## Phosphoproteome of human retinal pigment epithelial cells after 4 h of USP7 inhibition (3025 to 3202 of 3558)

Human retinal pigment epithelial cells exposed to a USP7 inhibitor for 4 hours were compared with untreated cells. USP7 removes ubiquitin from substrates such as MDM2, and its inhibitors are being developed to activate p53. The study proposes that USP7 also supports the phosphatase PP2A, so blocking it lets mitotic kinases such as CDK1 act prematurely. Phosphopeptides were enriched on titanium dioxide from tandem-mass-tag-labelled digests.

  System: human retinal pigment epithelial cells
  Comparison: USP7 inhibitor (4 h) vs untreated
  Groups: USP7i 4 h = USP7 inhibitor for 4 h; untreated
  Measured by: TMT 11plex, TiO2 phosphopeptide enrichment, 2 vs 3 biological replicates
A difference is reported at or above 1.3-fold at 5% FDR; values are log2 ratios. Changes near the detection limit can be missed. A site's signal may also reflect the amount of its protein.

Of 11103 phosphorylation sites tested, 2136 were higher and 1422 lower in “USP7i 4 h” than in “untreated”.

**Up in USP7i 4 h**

| gene | site | accession | protein | log2 fold change | replicates agreeing |
| --- | --- | --- | --- | --- | --- |
| MYCBP2 | S2839 | O75592 | E3 ubiquitin-protein ligase MYCBP2 | +0.6 | 2/2 |
| CCNO | S81 | P22674 | Cyclin-O | +0.6 | 2/2 |
| AHNAK | S2150 | Q09666 | Neuroblast differentiation-associated protein AHNAK | +0.6 | 2/2 |
| EIF4G1 | T1073 | Q04637 | Eukaryotic translation initiation factor 4 gamma 1 | +0.6 | 2/2 |
| VTI1B | S138 | Q9UEU0 | Vesicle transport through interaction with t-SNAREs homolog 1B | +0.6 | 2/2 |
| GIGYF2 | T25 | Q6Y7W6 | GRB10-interacting GYF protein 2 | +0.6 | 2/2 |
| RIPK1 | S416 | Q13546 | Receptor-interacting serine/threonine-protein kinase 1 | +0.6 | 2/2 |
| RIF1 | S2393 | Q5UIP0 | Telomere-associated protein RIF1 | +0.6 | 2/2 |
| RPS3 | T221 | P23396 | Small ribosomal subunit protein uS3 | +0.6 | 2/2 |
| REPS1 | S273 | Q96D71 | RalBP1-associated Eps domain-containing protein 1 | +0.6 | 2/2 |
| ARHGEF12 | S337 | Q9NZN5 | Rho guanine nucleotide exchange factor 12 | +0.6 | 2/2 |
| MCRS1 | S108 | Q96EZ8 | Microspherule protein 1 | +0.6 | 2/2 |
| HGH1 | T388 | Q9BTY7 | Protein HGH1 homolog | +0.6 | 2/2 |
| PI4KB | S258 | Q9UBF8 | Phosphatidylinositol 4-kinase beta | +0.6 | 2/2 |
| MAP4 | S1073 | P27816 | Microtubule-associated protein 4 | +0.6 | 2/2 |
| SON | T282 | P18583 | Protein SON | +0.6 | 2/2 |
| BCL9L | S116 | Q86UU0 | B-cell CLL/lymphoma 9-like protein | +0.6 | 2/2 |
| PTMS | S29 | P20962 | Parathymosin | +0.6 | 2/2 |
| PIKFYVE | S312 | Q9Y2I7 | 1-phosphatidylinositol 3-phosphate 5-kinase | +0.6 | 2/2 |
| COASY | S507 | Q13057 | Bifunctional coenzyme A synthase | +0.6 | 2/2 |
| LUZP1 | S423 | Q86V48 | Leucine zipper protein 1 | +0.6 | 2/2 |
| SNX12 | S73 | Q9UMY4 | Sorting nexin-12 | +0.6 | 2/2 |
| MTCL1 | S1388 | Q9Y4B5 | Microtubule cross-linking factor 1 | +0.6 | 2/2 |
| NCAPH | S78 | Q15003 | Condensin complex subunit 2 | +0.6 | 2/2 |
| DBNL | S269 | Q9UJU6 | Drebrin-like protein | +0.6 | 2/2 |
| ABI1 | S231 | Q8IZP0 | Abl interactor 1 | +0.6 | 2/2 |
| QSER1 | S615 | Q2KHR3 | Glutamine and serine-rich protein 1 | +0.6 | 2/2 |
| VIM | T20 | P08670 | Vimentin | +0.6 | 2/2 |
| TNS1 | S1485 | Q9HBL0 | Tensin-1 | +0.6 | 2/2 |
| TPRN | S362 | Q4KMQ1 | Taperin | +0.6 | 2/2 |
| SRSF11 | S207 | Q05519 | Serine/arginine-rich splicing factor 11 | +0.6 | 2/2 |
| UPF3B | T169 | Q9BZI7 | Regulator of nonsense transcripts 3B | +0.6 | 2/2 |
| KCTD12 | S200 | Q96CX2 | BTB/POZ domain-containing protein KCTD12 | +0.6 | 2/2 |
| SLC12A4 | S51 | Q9UP95 | Solute carrier family 12 member 4 | +0.6 | 2/2 |
| CEP170 | T760 | Q5SW79 | Centrosomal protein of 170 kDa | +0.6 | 2/2 |
| RAPGEF6 | S1093 | Q8TEU7 | Rap guanine nucleotide exchange factor 6 | +0.6 | 2/2 |
| NAV1 | S1000 | Q8NEY1 | Neuron navigator 1 | +0.6 | 2/2 |
| PPP1R13L | S102 | Q8WUF5 | RelA-associated inhibitor | +0.6 | 2/2 |
| EDC4 | S723 | Q6P2E9 | Enhancer of mRNA-decapping protein 4 | +0.6 | 2/2 |
| RPS6KA4 | T687 | O75676 | Ribosomal protein S6 kinase alpha-4 | +0.6 | 2/2 |
| MAST2 | S74 | Q6P0Q8 | Microtubule-associated serine/threonine-protein kinase 2 | +0.6 | 2/2 |
| SERBP1 | S330 | Q8NC51 | SERPINE1 mRNA-binding protein 1 | +0.6 | 2/2 |
| DSP | S1708 | P15924 | Desmoplakin | +0.6 | 2/2 |
| ATG2B | S497 | Q96BY7 | Autophagy-related protein 2 homolog B | +0.6 | 2/2 |
| FOXP4 | T556 | Q8IVH2 | Forkhead box protein P4 | +0.6 | 2/2 |
| SMARCAD1 | S79 | Q9H4L7 | SWI/SNF-related matrix-associated actin-dependent regulator of chromatin subfamily A containing DEAD/H box 1 | +0.6 | 2/2 |
| PPFIBP1 | S460 | Q86W92 | Liprin-beta-1 | +0.6 | 2/2 |
| NRDC | S86 | O43847 | Nardilysin | +0.6 | 2/2 |
| DDX52 | S22 | Q9Y2R4 | Probable ATP-dependent RNA helicase DDX52 | +0.6 | 2/2 |
| TASOR | S903 | Q9UK61 | Protein TASOR | +0.6 | 2/2 |
| SLC7A6OS | S302 and/or S308 | Q96CW6 | Probable RNA polymerase II nuclear localization protein SLC7A6OS | +0.6 | 2/2 |
| LUZP1 | S956 | Q86V48 | Leucine zipper protein 1 | +0.6 | 2/2 |
| DLGAP5 | S332 | Q15398 | Disks large-associated protein 5 | +0.6 | 2/2 |
| ARHGDIA | S24 | P52565 | Rho GDP-dissociation inhibitor 1 | +0.6 | 2/2 |
| LAYN | S299 | Q6UX15 | Layilin | +0.6 | 2/2 |
| ERCC6 | S1379 | Q03468 | DNA excision repair protein ERCC-6 | +0.6 | 2/2 |
| ARHGEF11 | S14 | O15085 | Rho guanine nucleotide exchange factor 11 | +0.6 | 2/2 |
| RTN4 | S13 | Q9NQC3 | Reticulon-4 | +0.6 | 2/2 |
| HAX1 | S162 | O00165 | HCLS1-associated protein X-1 | +0.6 | 2/2 |
| FLNA | S1734 | P21333 | Filamin-A | +0.6 | 2/2 |
| BICD1 | S570 | Q96G01 | Protein bicaudal D homolog 1 | +0.6 | 2/2 |
| GRSF1 | S118 | Q12849 | G-rich sequence factor 1 | +0.6 | 2/2 |
| TCOF1 | S171 | Q13428 | Treacle protein | +0.6 | 2/2 |
| TOM1 | S376 | O60784 | Target of Myb1 membrane trafficking protein | +0.6 | 2/2 |
| MON2 | T1187 | Q7Z3U7 | Protein MON2 homolog | +0.6 | 2/2 |
| SIPA1L3 | S1534 | O60292 | Signal-induced proliferation-associated 1-like protein 3 | +0.6 | 2/2 |
| VIM | S72 | P08670 | Vimentin | +0.6 | 2/2 |
| RPL15 | S97 | P61313 | Large ribosomal subunit protein eL15 | +0.6 | 2/2 |
| SUGP1 | S411 | Q8IWZ8 | SURP and G-patch domain-containing protein 1 | +0.6 | 2/2 |
| FLNC | S2181 | Q14315 | Filamin-C | +0.6 | 2/2 |
| SRSF6 | S84 | Q13247 | Serine/arginine-rich splicing factor 6 | +0.6 | 2/2 |
| CNTROB | S80 | Q8N137 | Centrobin | +0.6 | 2/2 |
| RHBDF2 | S115 | Q6PJF5 | Inactive rhomboid protein 2 | +0.6 | 2/2 |
| AHNAK | S41 | Q09666 | Neuroblast differentiation-associated protein AHNAK | +0.6 | 2/2 |
| CENPO | S35 | Q9BU64 | Centromere protein O | +0.6 | 2/2 |
| PNN | S289 | Q9H307 | Pinin | +0.6 | 2/2 |
| LARP4B | S556 | Q92615 | La-related protein 4B | +0.6 | 2/2 |
| MYCBP2 | S2985 | O75592 | E3 ubiquitin-protein ligase MYCBP2 | +0.6 | 2/2 |
| SF3B2 | S346 | Q13435 | Splicing factor 3B subunit 2 | +0.6 | 2/2 |
| CIC | S1405 | Q96RK0 | Protein capicua homolog | +0.6 | 2/2 |
| SRXN1 | T8 | Q9BYN0 | Sulfiredoxin-1 | +0.6 | 2/2 |
| SVIL | S50 | O95425 | Supervillin | +0.6 | 2/2 |
| NUFIP2 | T220 | Q7Z417 | FMR1-interacting protein NUFIP2 | +0.6 | 2/2 |
| ACD | S25 | Q96AP0 | Adrenocortical dysplasia protein homolog | +0.6 | 2/2 |
| MOGS | T18 | Q13724 | Mannosyl-oligosaccharide glucosidase | +0.6 | 2/2 |
| CHD1L | S628 | Q86WJ1 | Chromodomain-helicase-DNA-binding protein 1-like | +0.6 | 2/2 |
| MICAL3 | T684 and/or S687 | Q7RTP6 | [F-actin]-monooxygenase MICAL3 | +0.6 | 2/2 |
| TOP2A | S1247 | P11388 | DNA topoisomerase 2-alpha | +0.6 | 2/2 |
| CENPE | S2649 and/or S2651 | Q02224 | Centromere-associated protein E | +0.6 | 2/2 |
| TRIP12 | S987 | Q14669 | E3 ubiquitin-protein ligase TRIP12 | +0.6 | 2/2 |
| SRRM1 | T416 | Q8IYB3 | Serine/arginine repetitive matrix protein 1 | +0.6 | 2/2 |
| H2AX | S140 | P16104 | Histone H2AX | +0.6 | 2/2 |
| YEATS2 | S575 | Q9ULM3 | YEATS domain-containing protein 2 | +0.5 | 2/2 |
| SEC16A | S1228 and/or S1229 | O15027 | Protein transport protein Sec16A | +0.5 | 2/2 |
| LMNA | S423 | P02545 | Prelamin-A/C | +0.5 | 2/2 |
| STXBP1 | S594 | P61764 | Syntaxin-binding protein 1 | +0.5 | 2/2 |
| DAB2IP | S910 | Q5VWQ8 | Disabled homolog 2-interacting protein | +0.5 | 2/2 |
| RPS3 | T220 | P23396 | Small ribosomal subunit protein uS3 | +0.5 | 2/2 |
| DST | S3123 | Q03001 | Dystonin | +0.5 | 2/2 |
| C11orf68 | S276 | Q9H3H3 | UPF0696 protein C11orf68 | +0.5 | 2/2 |
| MAP1B | S1782 | P46821 | Microtubule-associated protein 1B | +0.5 | 2/2 |
| ARPC5 | S2 | O15511 | Actin-related protein 2/3 complex subunit 5 | +0.5 | 2/2 |
| ABL2 | S820 | P42684 | Tyrosine-protein kinase ABL2 | +0.5 | 2/2 |
| PEAK1 | S568 | Q9H792 | Inactive tyrosine-protein kinase PEAK1 | +0.5 | 2/2 |
| PAK4 | S104 | O96013 | Serine/threonine-protein kinase PAK 4 | +0.5 | 2/2 |
| THOC2 | S1393 | Q8NI27 | THO complex subunit 2 | +0.5 | 2/2 |
| DHX16 | S116 | O60231 | Pre-mRNA-splicing factor ATP-dependent RNA helicase DHX16 | +0.5 | 2/2 |
| SQSTM1 | S277 | Q13501 | Sequestosome-1 | +0.5 | 2/2 |
| SLC2A1 | S473 | P11166 | Solute carrier family 2, facilitated glucose transporter member 1 | +0.5 | 2/2 |
| CTNND1 | S346 | O60716 | Catenin delta-1 | +0.5 | 2/2 |
| ZC3H4 | S1104 | Q9UPT8 | Zinc finger CCCH domain-containing protein 4 | +0.5 | 2/2 |
| PPP1CB | T316 | P62140 | Serine/threonine-protein phosphatase PP1-beta catalytic subunit | +0.5 | 2/2 |
| EIF4G1 | T1054 | Q04637 | Eukaryotic translation initiation factor 4 gamma 1 | +0.5 | 2/2 |
| FNDC3A | S234 | Q9Y2H6 | Fibronectin type-III domain-containing protein 3A | +0.5 | 2/2 |
| EIF3J | S127 | O75822 | Eukaryotic translation initiation factor 3 subunit J | +0.5 | 2/2 |
| EPHA2 | T771 | P29317 | Ephrin type-A receptor 2 | +0.5 | 2/2 |
| LIMCH1 | S169 | Q9UPQ0 | LIM and calponin homology domains-containing protein 1 | +0.5 | 2/2 |
| BPTF | S1300 | Q12830 | Nucleosome-remodeling factor subunit BPTF | +0.5 | 2/2 |
| AMOTL1 | S924 | Q8IY63 | Angiomotin-like protein 1 | +0.5 | 2/2 |
| TTC4 | S51 | O95801 | Tetratricopeptide repeat protein 4 | +0.5 | 2/2 |
| ITPR3 | S1843 | Q14573 | Inositol 1,4,5-trisphosphate-gated calcium channel ITPR3 | +0.5 | 2/2 |
| MKI67 | T328 | P46013 | Proliferation marker protein Ki-67 | +0.5 | 2/2 |
| TNS2 | T929 | Q63HR2 | Tensin-2 | +0.5 | 2/2 |
| EPS8L2 | S459 | Q9H6S3 | Epidermal growth factor receptor kinase substrate 8-like protein 2 | +0.5 | 2/2 |
| SEC16A | S2083 | O15027 | Protein transport protein Sec16A | +0.5 | 2/2 |
| ERBIN | S872 | Q96RT1 | Erbin | +0.5 | 2/2 |
| RFC1 | S29 | P35251 | Replication factor C subunit 1 | +0.5 | 2/2 |
| KDM3B | S798 | Q7LBC6 | Lysine-specific demethylase 3B | +0.5 | 2/2 |
| YTHDF2 | S2 | Q9Y5A9 | YTH domain-containing family protein 2 | +0.5 | 2/2 |
| ARHGAP35 | S589 | Q9NRY4 | Rho GTPase-activating protein 35 | +0.5 | 2/2 |
| AKAP11 | S133 | Q9UKA4 | A-kinase anchor protein 11 | +0.5 | 2/2 |
| FAU | S79 | P62861 | Ubiquitin-like FUBI-ribosomal protein eS30 fusion protein | +0.5 | 2/2 |
| CALD1 | T521 | Q05682 | Caldesmon | +0.5 | 2/2 |
| DNM1L | S616 | O00429 | Dynamin-1-like protein | +0.5 | 2/2 |
| MSH6 | S79 | P52701 | DNA mismatch repair protein Msh6 | +0.5 | 2/2 |
| SF1 | T26 | Q15637 | Splicing factor 1 | +0.5 | 2/2 |
| BUB1 | S655 | O43683 | Mitotic checkpoint serine/threonine-protein kinase BUB1 | +0.5 | 2/2 |
| TNS3 | S776 | Q68CZ2 | Tensin-3 | +0.5 | 2/2 |
| PALM2AKAP2 | S624 | Q9Y2D5 | PALM2-AKAP2 fusion protein | +0.5 | 2/2 |
| ITPRID2 | S330 | P28290 | Protein ITPRID2 | +0.5 | 2/2 |
| HUWE1 | S3662 | Q7Z6Z7 | E3 ubiquitin-protein ligase HUWE1 | +0.5 | 2/2 |
| RAB11FIP5 | S547 | Q9BXF6 | Rab11 family-interacting protein 5 | +0.5 | 2/2 |
| ERC1 | S37 | Q8IUD2 | ELKS/Rab6-interacting/CAST family member 1 | +0.5 | 2/2 |
| AKAP13 | S1363 | Q12802 | A-kinase anchor protein 13 | +0.5 | 2/2 |
| CTNND1 | S899 | O60716 | Catenin delta-1 | +0.5 | 2/2 |
| MVB12A | S170 | Q96EY5 | Multivesicular body subunit 12A | +0.5 | 2/2 |
| GLI3 | S445 | P10071 | Transcriptional activator GLI3 | +0.5 | 2/2 |
| HSPB8 | S24 | Q9UJY1 | Heat shock protein beta-8 | +0.5 | 2/2 |
| CTNNA1/CTNNA2 | S655 | P35221 | Catenin alpha-1 | +0.5 | 2/2 |
| KMT2A | T1845 | Q03164 | Histone-lysine N-methyltransferase 2A | +0.5 | 2/2 |
| TP53BP2 | T567 | Q13625 | Apoptosis-stimulating of p53 protein 2 | +0.5 | 2/2 |
| AMOTL1 | S241 | Q8IY63 | Angiomotin-like protein 1 | +0.5 | 2/2 |
| ATG2A | S403 | Q2TAZ0 | Autophagy-related protein 2 homolog A | +0.5 | 2/2 |
| TUBB/TUBB4B/TUBB3/… | S115 | P07437 | Tubulin beta chain | +0.5 | 2/2 |
| EIF4G1 | S1231 | Q04637 | Eukaryotic translation initiation factor 4 gamma 1 | +0.5 | 2/2 |
| PIK3C2A | S259 | O00443 | Phosphatidylinositol 4-phosphate 3-kinase C2 domain-containing subunit alpha | +0.5 | 2/2 |
| ABLIM1 | T429 | O14639 | Actin-binding LIM protein 1 | +0.5 | 2/2 |
| CEP170 | T174 | Q5SW79 | Centrosomal protein of 170 kDa | +0.5 | 2/2 |
| CCNY | S21 | Q8ND76 | Cyclin-Y | +0.5 | 2/2 |
| FEN1 | S349 | P39748 | Flap endonuclease 1 | +0.5 | 2/2 |
| PPP1R9B | S100 | Q96SB3 | Neurabin-2 | +0.5 | 2/2 |
| RASA3 | T829 | Q14644 | Ras GTPase-activating protein 3 | +0.5 | 2/2 |
| VPS50 | S595 | Q96JG6 | Syndetin | +0.5 | 2/2 |
| RIC1 | T996 | Q4ADV7 | Guanine nucleotide exchange factor subunit RIC1 | +0.5 | 2/2 |
| CDC42EP4 | S105 | Q9H3Q1 | Cdc42 effector protein 4 | +0.5 | 2/2 |
| THOC5 | T328 | Q13769 | THO complex subunit 5 | +0.5 | 2/2 |
| RASAL2 | S928 | Q9UJF2 | Ras GTPase-activating protein nGAP | +0.5 | 2/2 |
| IER5 | S106 | Q5VY09 | Immediate early response gene 5 protein | +0.5 | 2/2 |
| FZR1 | T121 | Q9UM11 | Fizzy-related protein homolog | +0.5 | 2/2 |
| LMO7 | T990 | Q8WWI1 | LIM domain only protein 7 | +0.5 | 2/2 |
| AHNAK | S4520 | Q09666 | Neuroblast differentiation-associated protein AHNAK | +0.5 | 2/2 |
| CALD1 | S518 | Q05682 | Caldesmon | +0.5 | 2/2 |
| CLCN6 | S684 | P51797 | H(+)/Cl(-) exchange transporter 6 | +0.5 | 2/2 |
| OXSR1 | S427 | O95747 | Serine/threonine-protein kinase OSR1 | +0.5 | 2/2 |
| SRSF4/SRSF5/SRSF6 | S113 | Q08170 | Serine/arginine-rich splicing factor 4 | +0.5 | 2/2 |
| MAP1B | T527 | P46821 | Microtubule-associated protein 1B | +0.5 | 2/2 |
| MAP3K11 | S548 | Q16584 | Mitogen-activated protein kinase kinase kinase 11 | +0.5 | 2/2 |
| TP53 | S315 | P04637 | Cellular tumor antigen p53 | +0.5 | 2/2 |